3beta-Hydroxy-5-cholestenoic acid

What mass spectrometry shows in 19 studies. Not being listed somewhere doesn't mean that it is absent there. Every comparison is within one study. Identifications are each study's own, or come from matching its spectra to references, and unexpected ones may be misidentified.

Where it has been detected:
- blood plasma (Homo sapiens)	11 studies
- blood serum (Homo sapiens)	3 studies
- blood serum (Mus musculus)	2 studies
- colon contents (Mus musculus)	2 studies
- blood serum (Homo sapiens with Plasmodium falciparum)	1 study
- feces (Homo sapiens)	1 study
- proximal small intestine contents (Mus musculus)	1 study
- mid small intestine contents (Mus musculus)	1 study
- cecal contents (Mus musculus)	1 study
- blood plasma (Rattus norvegicus)	1 study
- feces (microbial community with Homo sapiens)	1 study

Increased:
- luminal contents of the distal small intestine of C57BL/6 mice; amoxicillin vs vehicle: 3.4-fold (n=6)

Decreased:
- luminal contents of the cecum of C57BL/6 mice; amoxicillin vs vehicle: 4.6-fold (n=6)
- luminal contents of the colon of C57BL/6 mice; amoxicillin vs vehicle: 3.6-fold (n=5)